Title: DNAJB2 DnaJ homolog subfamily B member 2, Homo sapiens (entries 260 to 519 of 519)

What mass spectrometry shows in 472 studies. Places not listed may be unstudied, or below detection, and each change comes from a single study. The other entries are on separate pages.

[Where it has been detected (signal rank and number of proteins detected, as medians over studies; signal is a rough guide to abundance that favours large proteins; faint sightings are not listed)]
naive T cells | no. 3800 of 5400 (1 study)
memory T cells | no. 3800 of 5500 (1 study)
pericytes | no. 4200 of 6500 (1 study)
A549 cells | no. 4700 of 8100 (7 studies, 2300 to 6300)
TIG-3 cells | no. 4200 of 6700 (1 study)
HAP1 cells | no. 4500 of 7600 (3 studies, 1400 to 5500)
bone marrow plasma cells | no. 4000 of 5900 (1 study)
Ramos cells | no. 4200 of 6600 (1 study)
OV231 cells | no. 4400 of 7200 (1 study)
iPSC-derived midbrain progenitor cells | no. 4300 of 6700 (1 study)
choroid plexus organoids | no. 4200 of 6300 (1 study)
Huh7 cells | no. 4700 of 7900 (6 studies, 3700 to 5600)
foreskin fibroblasts | no. 4500 of 7200 (1 study)
A549-hACE2 cells | no. 4300 of 6700 (1 study)
SH-SY5Y cells | no. 4600 of 7500 (11 studies, middle half 3900 to 5300)
iPSC-derived cardiac cells | no. 4400 of 6800 (1 study)
A549-hACE2 cells (Homo sapiens with Severe acute respiratory syndrome coronavirus 2) | no. 4400 of 6700 (1 study)
thoracic aorta | no. 4400 of 6800 (1 study)
KCNR cells | no. 5000 of 8700 (1 study)
lymphoma cell lines | no. 5100 of 9100 (1 study)
NCI-H660 cells | no. 5200 of 9500 (1 study)
iPSC-derived dopaminergic neurons | no. 5000 of 8800 (1 study)
CD4+ T cells | no. 4700 of 7700 (2 studies, 4600 to 4900)
Hep3B2.1-7 cells | no. 4400 of 6600 (1 study)
placenta barrier model | no. 4500 of 7000 (1 study)
HepG2 cells | no. 4900 of 8200 (6 studies, 4000 to 6400)
colorectal tumor | no. 5500 of 10000 (1 study)
intestinal organoid monolayers (Homo sapiens with microbial community) | no. 4400 of 6300 (1 study)
DAOY cells | no. 4600 of 7000 (1 study)
iPSC-derived cardiomyocytes | no. 4400 of 6500 (3 studies, 2400 to 6500)
HT-1080 cells | no. 5200 of 8900 (1 study)
HEK293 cells | no. 5100 of 8400 (4 studies, 3800 to 7300)
MCF10A cells | no. 4800 of 7400 (3 studies, 3000 to 6100)
osteoblasts | no. 4700 of 7100 (1 study)
MM.1S cells | no. 4600 of 6900 (4 studies, 2400 to 5100)
HCT116 cells | no. 4900 of 7800 (5 studies, 2600 to 6300)
KM12C cells | no. 4600 of 6800 (1 study)
SNU-423 cells | no. 4600 of 6600 (1 study)
osteosarcoma cells | no. 4800 of 7100 (1 study)
NB1 cells | no. 5300 of 8300 (2 studies, 4100 to 6400)
LS180 cells | no. 6100 of 11000 (1 study)
Huh7 cells (Homo sapiens with Severe acute respiratory syndrome coronavirus 2) | no. 5100 of 7600 (1 study)
SU.86.86 cells | no. 5300 of 7900 (1 study)
induced pluripotent stem cells | no. 5600 of 8800 (4 studies, 4600 to 6700)
colon organoids | no. 5200 of 7500 (1 study)
mesenchymal stem cells | no. 5200 of 7500 (1 study)
SEM cells | no. 5500 of 8100 (1 study)
NALM-6 cells | no. 5500 of 8100 (1 study)
liver endothelial cells | no. 5600 of 8400 (1 study)
KYSE-270 cells | no. 5600 of 8300 (1 study)
NCI-H929 cells | no. 5700 of 8500 (1 study)
embryonic stem cells | no. 6000 of 9200 (2 studies, 5900 to 6000)
blood outgrowth endothelial cells | no. 5700 of 8300 (1 study)
PSN1 cells | no. 5900 of 8900 (1 study)
T-REx-293 cells | no. 5900 of 8900 (1 study)
embryoid bodies | no. 6200 of 9500 (1 study)
cardiac endothelial cells | no. 5800 of 8400 (1 study)
D283 Med cells | no. 6200 of 9600 (1 study)
Merkel cell carcinoma xenograft tumor (Homo sapiens with Mus musculus) | no. 7300 of 11000 (1 study)

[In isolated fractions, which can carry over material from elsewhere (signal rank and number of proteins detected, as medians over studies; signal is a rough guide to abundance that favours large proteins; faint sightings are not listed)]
hippocampus, lysis buffer extract | no. 510 of 4300 (1 study)
brain, sarkosyl-insoluble fraction | no. 490 of 2500 (1 study)
cerebral cortex, synaptoneurosomes | no. 800 of 5400 (1 study)
frontal cortex, sarkosyl-insoluble fraction | no. 540 of 2100 (1 study)
brain white matter, myelin | no. 850 of 4600 (1 study)
hippocampus, RIPA buffer extract | no. 840 of 4200 (1 study)
angular gyrus, Sarkosyl-soluble fraction | no. 830 of 4000 (1 study)
spinal cord, synaptoneurosomes | no. 1200 of 5500 (1 study)
cerebral cortex, microvessels | no. 1600 of 6100 (1 study)
IMR-90 cells, insoluble fraction | no. 2100 of 7300 (1 study)

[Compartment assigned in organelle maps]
dense cytosol | MRC-5 cells, fibroblasts
cytoplasm | MRC-5 cells, fibroblasts

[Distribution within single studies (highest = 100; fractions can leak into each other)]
BT-20 cells 100, HCC1419 cells 86, HCC38 cells 77, MDA-MB-157 cells 68, down to CAL-51 cells 45
foreskin fibroblasts 100, embryoid bodies 57, embryonic stem cells 50
TALL-104 cells 100, MN-60 cells 85, Jurkat cells 81, COG-LL-356h cells 71, down to 697 cells 28
COR-L24 cells 100, TT cells 85, SU.86.86 cells 35, KYSE-270 cells 31
CAL-33 cells 100, Jurkat cells 31, SK-N-AS cells 24, HEK293T cells 15
white adipose tissue 100, adipocytes 68, stromal vascular fraction 40
SNU-387 cells 100, PH5CH hepatocytes 60, SNU-182 cells 48, HLE cells 46, down to HepG2 cells 18
MCF7 cells 100, Jurkat cells 80, NCI-H2030 cells 76, BLM cells 74, down to A431 cells 37
SNU-387 cells 100, PH5CM-LTb1 cells 75, PH5CH cells 60, PH5CH-LTm cells 52, down to HepG2 cells 19
red blood cells 100, reticulocytes 54, bone marrow reticulocytes 19

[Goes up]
6 Gy irradiation (48 h) vs untreated, in PBRM1 knockout cells — human 1BR3-hTERT immortalized fibroblasts — 1.7x (n=2)
vemurafenib (24 h) vs untreated — human A375 melanoma cells — 2.3x (n=3)
riboflavin-deficient vs 1 µM riboflavin medium, 144 h — human A375 melanoma cells — 2.2x (n=5)
gefitinib (48 h) vs untreated, both with BCL6 siRNA — human A431 epidermoid carcinoma cells — 1.4x (n=3)
NS1 G184R vs NS1 G184 virus (dsRNA-binding mutant, F103/M106 background) — human A549 cells — quantified only in dsRBD mutant FM G184R (n=6)
bleomycin (60 ug/mL, 72 h) vs DMSO control — human A549 lung adenocarcinoma cells — 1.8x (n=5)
term vs second trimester gestation — extracellular vesicles isolated from human amniotic fluid — 4.6x (n=6)
7 days storage vs immediate processing, citrate tube — large extracellular vesicles isolated from blood plasma of healthy adults — quantified only in Citrate 7 d (n=3)
day 70 vs day 0 of differentiation — human cerebral organoids derived from stem cells — 1.7x (n=4)
day 120 vs day 0 of differentiation — human cerebral organoids derived from stem cells — 1.9x (n=4)
cortical organoids (IDMA medium) vs undifferentiated iPSCs — 10-week cortical organoids differentiated from human induced pluripotent stem cells vs human induced pluripotent stem cells (UCLiOO017-A-1 line) — 7.2x (n=3)
cortical organoids (BrainPhys medium) vs undifferentiated iPSCs — 10-week cortical organoids differentiated from human induced pluripotent stem cells vs human induced pluripotent stem cells (UCLiOO017-A-1 line) — 3.4x (n=3)
14 days of differentiation (PBS) vs undifferentiated — human neural stem cells differentiated in culture for 14 days vs human neural stem cells in culture — 1.9x (n=3)
120 days of differentiation vs undifferentiated stem cells — human neocortex-derived neuroepithelial stem cell cultures — 3.5x (n=2)
late basophilic stage vs proerythroblast/early basophilic stage — FACS-sorted erythroid cells from in vitro differentiation of human CD34+ hematopoietic stem and progenitor cells — 2.1x (n=4)
polychromatophilic stage vs late basophilic stage — FACS-sorted erythroid cells from in vitro differentiation of human CD34+ hematopoietic stem and progenitor cells — 2.5x (n=4)
orthochromatic stage vs polychromatophilic stage — FACS-sorted erythroid cells from in vitro differentiation of human CD34+ hematopoietic stem and progenitor cells — 2x (n=4)
doxycycline-induced EWSR1-FLI1 knockdown vs untreated — human EW-7 Ewing sarcoma cells with doxycycline-inducible EWSR1-FLI1 shRNA — 1.8x (n=3)
neoplastic parenchyma vs histologically healthy acinar parenchyma — microdissected parenchymal regions of pancreas from pancreatic ductal adenocarcinoma patients — 2x (n=9)
gefitinib-resistant HCC827/GR vs parental HCC827 — human HCC827 lung adenocarcinoma cells — 2.5x (n=3)
BRG1 knockout after 8 months vs early time point — human HCT116 colorectal cancer cells — 1.5x (n=2)
auxin-induced UPF1 depletion (12 h) vs DMSO — human HCT116 cells with auxin-inducible degron-tagged UPF1 — 1.9x (n=3)
auxin-induced UPF1 depletion (15 h) vs DMSO — human HCT116 cells with auxin-inducible degron-tagged UPF1 — 2.2x (n=5)
auxin-induced UPF1 depletion (18 h) vs DMSO — human HCT116 cells with auxin-inducible degron-tagged UPF1 — 2.1x (n=5)
auxin-induced UPF1 depletion (24 h) vs DMSO — human HCT116 cells with auxin-inducible degron-tagged UPF1 — 2x (n=4)
ATP5F1B knockout vs wild type — human HEK293 cells — quantified only in ATP5F1B KO (n=3)
SDHA knockout vs control — human HEK293 cells — 2.4x (n=3)
hypoxia (1% O2, 1 week) vs normoxia (21% O2) — human HEK293 wild-type cells — 1.7x (n=3)
chronic heat stress 39 °C for 1 day vs 37 °C, wild type — human HEK293T cells — 1.7x (n=3)
chronic heat stress 39 °C for 4 days vs 37 °C, wild type — human HEK293T cells — 1.6x (n=3)
chronic heat stress 39 °C for 1 day vs 37 °C, Hsp90α knockout — human HEK293T cells — 2x (n=3)
chronic heat stress 39 °C for 4 days vs 37 °C, Hsp90α knockout — human HEK293T cells — 3.1x (n=3)
chronic heat stress 39 °C for 4 days vs 37 °C, Hsp90β knockout — human HEK293T cells — 1.7x (n=3)
MG132 vs DMSO in cysteine-free medium — human HEK293T cells — 1.7x (n=4)
MERS-CoV infection (24 h) vs mock — human Huh7 hepatoma cells — 1.3x (n=3)
SARS-CoV infection (24 h) vs mock — human Huh7 hepatoma cells — 1.5x (n=3)
day 7 vs day 0 of differentiation — human imBMEP-A immortalized bone marrow erythroid progenitor cells — 2.2x (n=8)
DMAG-17 (3 days) vs untreated — proliferative early-passage human IMR90 lung fibroblasts — 2x (n=3)
day 1 vs day 0 of neuronal differentiation — H9 human embryonic stem cells differentiating into induced neurons by NGN2 induction — 1.4x (n=2)
day 2 vs day 0 of neuronal differentiation — H9 human embryonic stem cells differentiating into induced neurons by NGN2 induction — 1.6x (n=2)
day 4 vs day 0 of neuronal differentiation — H9 human embryonic stem cells differentiating into induced neurons by NGN2 induction — 1.5x (n=2)
day 6 vs day 0 of neuronal differentiation — H9 human embryonic stem cells differentiating into induced neurons by NGN2 induction — 1.4x (n=2); this study has 3 more such comparisons
day 7 of neuronal induction vs undifferentiated iPSCs — human iPSC-derived cells carrying doxycycline-inducible NGN2, cultured feeder-free — 9.2x (n=3)
day 14 of neuronal induction vs undifferentiated iPSCs — human iPSC-derived cells carrying doxycycline-inducible NGN2, cultured feeder-free — 11x (n=3)
day 17 of differentiation vs day 0 — human induced pluripotent stem cells differentiated into keratinocytes in culture — 3.6x (n=5)
day 7 of neuronal differentiation vs undifferentiated iPSCs — human KOLF2.1J iPSCs differentiated into neurons in culture — 1.7x (n=5)
day 10 of neuronal differentiation vs undifferentiated iPSCs — human KOLF2.1J iPSCs differentiated into neurons in culture — 2x (n=5)
day 14 of neuronal differentiation vs undifferentiated iPSCs — human KOLF2.1J iPSCs differentiated into neurons in culture — 2.5x (n=5)
day 21 of neuronal differentiation vs undifferentiated iPSCs — human KOLF2.1J iPSCs differentiated into neurons in culture — 2.4x (n=5)
day 28 of neuronal differentiation vs undifferentiated iPSCs — human KOLF2.1J iPSCs differentiated into neurons in culture — 3.6x (n=5)
day 21 of differentiation vs day 0 iPSCs — human Ff-I01 iPSCs differentiated into hepatocyte-like cells in 2D culture — 2x (n=3)
apical-out suspension culture vs Matrigel culture, both in differentiation medium for 6 days — human jejunal enteroids derived from adult stem cells — 1.8x (n=4)
LIN28A overexpression vs empty vector — human K562 cells stably transduced with a lentiviral vector — 1.9x (n=3)
hepatocellular carcinoma tumor vs adjacent non-tumorous liver — immune cell-depleted cell pellets (tumor, hepatocyte and stromal cells) from liver tissue of patients with hepatocellular carcinoma — 2.5x (n=29)
severe alcohol-related hepatitis vs healthy liver — RIPA-insoluble protein fraction of human liver tissue — 5.6x (n=11)
severe alcohol-related hepatitis vs alcohol-related cirrhosis — RIPA-insoluble protein fraction of human liver tissue — 12x (n=11)
10 nM R1881 vs ethanol vehicle — human LNCaP cells grown in charcoal-stripped serum medium — 1.7x (n=3)
day 15 of differentiation vs day 0, wild type — human LUHMES cells differentiated towards neurons in culture — quantified only in WT day 15 (n=3)
co-culture with neural progenitor cells vs spheroids alone — human MCF-7 breast cancer cells FACS-sorted from 3D spheroids — 1.7x (n=4)
STARD7 shRNA knockdown vs control shRNA — human MCF7 breast cancer cells — 1.5x (n=3)
palbociclib (7 days) vs DMSO, in serum-containing medium — human MDA-MB-231 breast cancer cells — 1.4x (n=2)
palbociclib (7 days) vs DMSO, serum-free medium for the last 24 h — human MDA-MB-231 breast cancer cells — 1.3x (n=3)
radioresistant vs parental (radiosensitive) — human MDA-MB-231 triple-negative breast cancer cells — 1.9x (n=3)
formalin-fixed paraffin-embedded vs fresh frozen preservation — WHO grade I meningioma tumour tissue from patients — 2.6x (n=8)
day 2 vs day 0 of adipogenic induction, no inhibitor — human mesenchymal stem cells during induced adipogenic differentiation — 2.4x (n=3)
TGF-beta (24 h) vs unstimulated — human NCI-H1975 lung carcinoma cells — quantified only in H1975 TGF-beta (n=3)
3 nM carfilzomib (16 h) vs DMSO — human OPM2 multiple myeloma cells — 1.5x (n=3)
MEK inhibitor (72 h) vs DMSO — human high-grade serous ovarian cancer cells — 2x (n=3)
wheldone (1 µM, 24 h) vs DMSO — human OVCAR3 ovarian cancer cells — 1.5x (n=3)
RMC-7977 (168 h) vs DMSO — human PANC-1 pancreatic cancer cells — 1.6x (n=3)
500 nM brequinar (7 days) vs DMSO — human PaTu-8902 pancreatic cancer cells — 1.7x (n=3)
5 uM brequinar (7 days) vs DMSO — human PaTu-8902 pancreatic cancer cells — 2.4x (n=3)
PC3 prostate cancer cells vs benign RWPE-1 cells, both in MEM — human PC3 prostate cancer cells vs human RWPE-1 benign prostate epithelial cells — 1.8x (n=3)
ZNF217 knockout vs wild type — human RC-K8 lymphoma cell clones — 1.8x (n=4)
erythrocytes vs circulating reticulocytes — human erythrocytes isolated from peripheral blood vs human circulating reticulocytes isolated from peripheral blood — 1.7x (n=4)
day 3 vs day 0 of neuronal induction, 2D culture — human ReNcell neural stem cells differentiated into neurons — 2.5x (n=2)
day 8 vs day 0 of neuronal induction, 2D culture — human ReNcell neural stem cells differentiated into neurons — 4.1x (n=2)
day 18 vs day 0 of neuronal induction, 2D culture — human ReNcell neural stem cells differentiated into neurons — 3.1x (n=2)
day 3 vs day 0 of neuronal induction, 3D culture — human ReNcell neural stem cells differentiated into neurons — 1.7x (n=2); this study has 2 more such comparisons
CTCF degradation by IAA (24 h) vs untreated — human SEM B-cell acute lymphoblastic leukemia cells carrying an auxin-inducible degron on CTCF — 1.7x (n=3)
CTCF degradation by IAA (48 h) vs untreated — human SEM B-cell acute lymphoblastic leukemia cells carrying an auxin-inducible degron on CTCF — 2.5x (n=3)
FT671 vs DMSO, undifferentiated — human SH-SY5Y neuroblastoma cells — 1.9x (n=3)
500 nM decitabine vs untreated — human SKOV3-IP1 ovarian cancer cells — 2.4x (n=3)
EZH2 inhibitor vs DMSO — human SU-DHL-6 diffuse large B cell lymphoma cells — 1.7x (n=4)
DOT1L inhibitor plus EZH2 inhibitor vs DMSO — human SU-DHL-6 diffuse large B cell lymphoma cells — 2.3x (n=4)
MZ1-resistant vs parental — human SUM159 breast cancer cells — 2x (n=4)
hypoxia vs normoxia, both at pH 6.4 — human SW1222 colorectal cancer cells — 1.6x (n=3)
Pladienolide B (1.5 nM, 48 h) vs untreated — human SW620 colorectal adenocarcinoma cells — 1.3x (n=3)
PMA-differentiated M0 macrophages vs undifferentiated THP-1 monocytes — PMA-differentiated human THP-1 macrophages vs human THP-1 cells — quantified only in M0 (n=3)
2% DMSO vs N2B27 medium without DMSO — human naive pluripotent stem cells differentiated in 2D culture toward trophectoderm — 1.7x
Nutlin-3a (24 h) vs DMSO, in parental cells — human U2OS osteosarcoma cells — 1.8x (n=10)
Nutlin-3a (24 h) vs DMSO, in RFX7 knock-out cells — human U2OS osteosarcoma cells — 1.5x (n=10)
reconditioning with whole blood vs decellularized — tissue-engineered human veins — 4.4x (n=15)
TA shRNA knockdown vs no knockdown, both with doxycycline for 9 days — human WaGa Merkel cell carcinoma cells — 1.8x (n=3)

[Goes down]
IFN-beta deltaS13 10x vs mock — human A549 lung epithelial cells carrying an ISG15-promoter Renilla reporter (AIR cells) — 1.6x (n=3)
EBV infection (2 days) vs uninfected — primary B cells isolated from human peripheral blood and cultured — 1.6x (n=3)
EBV infection (4 days) vs uninfected — primary B cells isolated from human peripheral blood and cultured — 2.5x (n=3)
EBV infection (7 days) vs uninfected — primary B cells isolated from human peripheral blood and cultured — 2.5x (n=3)
EBV infection (14 days) vs uninfected — primary B cells isolated from human peripheral blood and cultured — 2.1x (n=3)
EBV infection (28 days) vs uninfected — primary B cells isolated from human peripheral blood and cultured — 1.9x (n=3)
bone marrow (immature) reticulocytes vs circulating reticulocytes — human bone marrow reticulocytes vs human circulating reticulocytes isolated from peripheral blood — 2.9x (n=4)
covalent PIN1 inhibitor CL41 vs DMSO — cultured human cells — 1.3x (n=2)
5 µM FRB44 vs untreated — patient-derived GNS166 glioma stem cells cultured as adherent neural stem cell cultures — 2x (n=4)
5 µM FRB56 vs untreated — patient-derived GNS166 glioma stem cells cultured as adherent neural stem cell cultures — 1.7x (n=4)
CB039 (24 h) vs DMSO — human HCT-116 colon cancer cells — 1.5x (n=4)
iPSC 201B7 vs parental dermal fibroblasts — human induced pluripotent stem cells 201B7 vs human dermal fibroblasts HDF1388 in culture — 5.5x (n=3)
lesional psoriasis skin vs healthy control skin — laser-microdissected inner epidermis (excluding stratum corneum) of human skin biopsies — 1.6x (n=8)
JC polyomavirus infection (day 28) vs mock infection — small extracellular vesicles from the supernatant of human iPSC-derived astrocytes — 1.7x (n=4)
TNFα and IL-1β stimulation (14 days) vs unstimulated — small extracellular vesicles from the supernatant of human iPSC-derived astrocytes — 2x (n=5)
RNF19B activation vs non-targeting control, both after CTL019 CAR-T cells — human JeKo-1 mantle cell lymphoma cells with CRISPR activation — 1.7x (n=3)
chronic BRAF-inhibitor resistant vs parental, both DMSO-treated — human K029A melanoma cells — 1.9x (n=3)
PUM2 siRNA vs non-targeting siRNA — human KGN granulosa tumor cells — 1.7x (n=3)
stimulation (anti-CD3/CD28, IL-12, IL-18, 18 h) vs IL-2 only — IL-2 expanded human MAIT cells isolated from blood and cultured — 1.9x (n=4)
WEHI-092 (10 µM, 24 h) vs DMSO — human MDA-MB-231 breast cancer cells — 1.7x (n=4)
2 days after wounding vs 1 day after wounding — full-thickness skin biopsies from leg wounds of healthy older adults — 1.5x (n=14)
7 days after wounding vs 1 day after wounding — full-thickness skin biopsies from leg wounds of healthy older adults — 1.9x (n=14)
MPP8 knockout vs non-targeting control — human SK-N-BE2 neuroblastoma cells expressing Cas9 — quantified only in NTC control (n=3)
SW620 vs SW480 cells — human SW620 colorectal adenocarcinoma cells vs human SW480 colorectal adenocarcinoma cells — 1.8x (n=3)
MS chronic inactive lesion vs control white matter — laser-microdissected formalin-fixed post-mortem human brain tissue — 2.2x (n=3)

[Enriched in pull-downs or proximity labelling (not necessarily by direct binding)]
GFP-ERCC1 R156W pull-down vs GFP alone, untreated — anti-GFP pull-downs from human ERCC1-deficient cells expressing GFP constructs — 4.1x (n=4)
GFP-ERCC1 R156W pull-down vs GFP alone, after UV — anti-GFP pull-downs from human ERCC1-deficient cells expressing GFP constructs — 4.3x (n=4)
E273T envelope pull-down vs control pull-down — anti-FLAG pull-downs from human HaCaT keratinocytes expressing FLAG-tagged dengue virus envelope protein — quantified only in HaCaT E273T (n=3)
MAGOH-Δ37 pull-down vs anti-FLAG control — anti-FLAG pull-downs from human HEK-293 cells — quantified only in MAGOH-Δ37 (n=3)
mature ISG15 bait vs eDHFR bait, both with interferon-α for 24 h — anti-FLAG Virotrap particle pull-downs from human HEK293T cells — quantified only in ISG15 + IFN (n=4)
non-conjugatable ISG15 bait vs eDHFR bait, both with interferon-α for 24 h — anti-FLAG Virotrap particle pull-downs from human HEK293T cells — quantified only in ISG15 GG>AA + IFN (n=4)
ISG15 precursor bait vs eDHFR bait, both with interferon-α for 24 h — anti-FLAG Virotrap particle pull-downs from human HEK293T cells — quantified only in pre-ISG15 + IFN (n=4)
ubiquitin pull-down vs empty beads — Strep-Tactin pull-downs from human HEK293T cell lysate — quantified only in ubiquitin (n=3)
PRICKLE2 miniTurboID vs miniTurboID alone — streptavidin pull-downs of biotinylated proteins from human HEK293 T-REx cells expressing miniTurboID-V5 — 5.7x (n=5)
PRICKLE3 miniTurboID vs miniTurboID alone — streptavidin pull-downs of biotinylated proteins from human HEK293 T-REx cells expressing miniTurboID-V5 — 3.2x (n=5)
HBc-HA pull-down vs empty vector control pull-down — anti-HA pull-downs from human HepG2-NTCP cells transfected with empty vector or HA-tagged hepatitis B virus core protein — quantified only in HBc-HA (n=3)
ATG7(2) pull-down vs empty vector pull-down — anti-FLAG pull-downs from human Huh7 cells — quantified only in ATG7(2) bait (n=3)
STAT1-TurboID vs TurboID-GFP, no IFN-α2 — streptavidin pull-downs of biotinylated proteins from human MRC-5/hTERT lung fibroblasts expressing TurboID fusions — quantified only in STAT1 0 min (n=3)
GFP-IQSEC1 variant 4 pull-down vs GFP alone — GFP-Trap pull-downs from human PC3 prostate cancer cells — quantified only in IQSEC1 v4 (n=3)
RNF4-TULIP2 pull-down vs RNF4-TULIP2-ΔGG pull-down — Ni-NTA pull-downs of RNF4-TULIP2 constructs from human U2OS cells — quantified only in RNF4-TULIP2 (n=2)
GFP-FAM111A wild type with doxycycline vs no doxycycline — GFP-Trap pull-downs from human U2OS cells with doxycycline-inducible GFP-FAM111 constructs — quantified only in FAM111A WT (n=3)
YFP-PML pull-down vs wild-type control pull-down, both untreated — anti-GFP nanobody pull-downs from nuclear extracts of human U2OS cells — 4.4x (n=4)
YFP-PML pull-down vs wild-type control pull-down, both treated with 1 uM arsenic for 2 h — anti-GFP nanobody pull-downs from nuclear extracts of human U2OS cells — 5.3x (n=4)
MX2-TurboID fusion vs TurboID released from MX2 (T2A control), both infected with HSV-1 — streptavidin pull-downs of biotinylated proteins from human U87-MG cells expressing doxycycline-induced MX2 constructs with TurboID — quantified only in MX2 HSV-1 (n=4)

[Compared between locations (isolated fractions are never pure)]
density fraction 4 (endo-lysosomal-enriched EVs) vs fraction 1 (plasma membrane-enriched EVs) — extracellular vesicles isolated by density gradient from postmortem brain tissue of individuals with Alzheimer's disease — 1.9x higher (n=8)
isolated cerebral vessels vs bulk cortical tissue — cortical brain tissue of healthy adult humans — 2.7x lower (n=4)
FOXJ1-positive vs FOXJ1-negative epithelium — laser-microdissected epithelial cells from human fallopian tube lesions and high-grade serous carcinoma — 1.8x higher (n=25)
fibroblastic foci vs IPF alveoli — laser-capture microdissected formalin-fixed lung tissue from humans — 2.5x lower (n=12)
foreskin fibroblasts vs HS980 embryonic stem cells — Homo sapiens — 2x higher (n=3)
HepG2 cells vs PH5CH hepatocytes — Homo sapiens — 3x lower (n=3)
spinal cord vs cerebral cortex — formalin-fixed paraffin-embedded mid-gestation human fetal brain tissue (14-16 gestational weeks) — 2.1x higher (n=6)
whole adipose tissue vs stromal vascular fraction — Homo sapiens — 2.1x higher (n=7)
purified myelin vs white matter homogenate — Homo sapiens white matter — 2.8x higher (n=2)

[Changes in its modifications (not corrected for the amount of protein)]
K59 ubiquitylation (GlyGly on lysine) (P25686): atrial fibrillation vs sinus rhythm — left atrial appendage tissue of patients undergoing cardiac valve surgery — 1.7x higher (n=3)
S134 phosphorylation (P25686): 10% serum (10 min) vs untreated — human cardiac myocytes (HCM) in culture — 15x higher (n=4)
S134 phosphorylation (P25686): 10% serum (10 min) vs untreated — human DLD-1 cells — 2.5x higher (n=4)
S143 phosphorylation (P25686): 10% serum (10 min) vs untreated — human cardiac myocytes (HCM) in culture — 3.6x higher (n=4)
S158 phosphorylation (P25686): 10% serum (10 min) vs untreated — human BT-474 cells — 3.7x higher (n=4)
S158 phosphorylation (P25686): 10% serum (10 min) vs untreated — human cardiac myocytes (HCM) in culture — 3.4x higher (n=4)
S158 phosphorylation (P25686): 10% serum (10 min) vs untreated — human HepG2 cells — 8.6x higher (n=4)
S158 phosphorylation (P25686): 10% serum (10 min) vs untreated — human ML-1 cells — 7.3x higher (n=4)
S168 phosphorylation (P25686): 10% serum (10 min) vs untreated — human cardiac myocytes (HCM) in culture — 4.3x higher (n=4)
S168 phosphorylation (P25686): 10% serum (10 min) vs untreated — human ML-1 cells — 6.4x higher (n=4)
S226 phosphorylation (P25686): 30 min anti-IgM stimulation vs unstimulated, both with DMSO solvent — human BL-2 Burkitt lymphoma cells — 1.9x higher (n=2)
S242 phosphorylation (P25686): differentiated adipocytes (solvent) vs preadipocytes — differentiated human SGBS adipocytes at day 12 vs human SGBS preadipocytes — 2.4x higher (n=4)
S247 phosphorylation (P25686): differentiated adipocytes (solvent) vs preadipocytes — differentiated human SGBS adipocytes at day 12 vs human SGBS preadipocytes — 1.9x higher (n=4)
S250 phosphorylation (P25686): differentiated adipocytes (solvent) vs preadipocytes — differentiated human SGBS adipocytes at day 12 vs human SGBS preadipocytes — 2.1x higher (n=4)
S311 phosphorylation (P25686): CT45 siRNA vs control siRNA, untreated — human 59M ovarian cancer cells — 4.8x higher (n=4)
S311 phosphorylation (P25686): MRTX1257 (24 h) vs DMSO — human MIA PaCa-2 pancreatic cancer cells — 1.7x higher (n=4)
S311 phosphorylation (P25686): okadaic acid vs untreated — human retinal pigment epithelial cells — 1.4x lower (n=3)
S311 phosphorylation (P25686): MRTX1257 (72 h) vs DMSO — human SW837 colorectal cancer cells — 2.2x higher (n=4)
S311 and/or S313 phosphorylation (P25686): doxycycline-induced KRAS G12D vs vehicle — human iPSC-derived alveolar epithelial type 2 cells carrying doxycycline-inducible KRAS G12D — 1.3x higher (n=4)
S313 phosphorylation (P25686): CT45 siRNA vs control siRNA, untreated — human 59M ovarian cancer cells — 2.3x higher (n=4)
S313 phosphorylation (P25686): CT45 siRNA vs control siRNA, carboplatin — human 59M ovarian cancer cells — 3.5x lower (n=4)
S313 phosphorylation (P25686): MRTX1257 (24 h) vs DMSO — human NCI-H358 lung cancer cells — 1.4x higher (n=4)
S313 phosphorylation (P25686): MRTX1257 (24 h) vs DMSO — human MIA PaCa-2 pancreatic cancer cells — 2x higher (n=4)
S313 phosphorylation (P25686): copanlisib plus subasumstat (24 h) vs vehicle control (24 h) — human pancreatic ductal adenocarcinoma cells — 1.9x higher (n=3)
S313 phosphorylation (P25686): okadaic acid vs untreated — human retinal pigment epithelial cells — 1.4x lower (n=3)
S313 phosphorylation (P25686): DYRK1B-SFB overexpression (doxycycline, 36 h) vs DYRK1B control line — human RPE1 epithelial cells — 1.6x lower (n=2)
S313 phosphorylation (P25686): 4 days vs 0 min of differentiation — human pluripotent stem cells differentiating into cerebral organoids — 1.5x higher (n=4)
S313 phosphorylation (P25686): 8 days vs 0 min of differentiation — human pluripotent stem cells differentiating into cerebral organoids — 3.7x higher (n=4)
S313 phosphorylation (P25686): MRTX1257 (24 h) vs DMSO — human SW837 colorectal cancer cells — 1.4x higher (n=4)
T299 phosphorylation (P25686): 10% serum (10 min) vs untreated — human cardiac myocytes (HCM) in culture — 2.2x lower (n=4)
T299 phosphorylation (P25686): 10% serum (10 min) vs untreated — human ML-1 cells — 11x lower (n=4)
T308 phosphorylation (P25686): okadaic acid vs untreated — human retinal pigment epithelial cells — 1.4x lower (n=3)